## Daphnia magna APZ42_020211 (Heat shock protein 83) [A0A0P5YMF1]

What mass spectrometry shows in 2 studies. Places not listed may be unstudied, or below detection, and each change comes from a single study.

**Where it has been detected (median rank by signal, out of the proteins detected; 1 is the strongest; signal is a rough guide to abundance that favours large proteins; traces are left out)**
gut [rank 39 of 5000 (1 study)]
whole organism [rank 33 of 2300 (1 study)]
whole body [rank 59 of 4400 (1 study)]